## Canis lupus CACYBP (Calcyclin-binding protein)

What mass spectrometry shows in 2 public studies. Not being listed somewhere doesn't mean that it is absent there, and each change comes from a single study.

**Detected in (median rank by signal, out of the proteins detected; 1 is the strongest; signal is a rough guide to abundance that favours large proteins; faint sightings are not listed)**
- endothelial colony-forming cells — rank 1200 of 7200 (1 study)
- SI-6 cells (Canis lupus familiaris with Influenza A virus) — rank 860 of 1300 (1 study)
- MDCK cells (Canis lupus familiaris with Influenza A virus) — rank 910 of 1300 (1 study)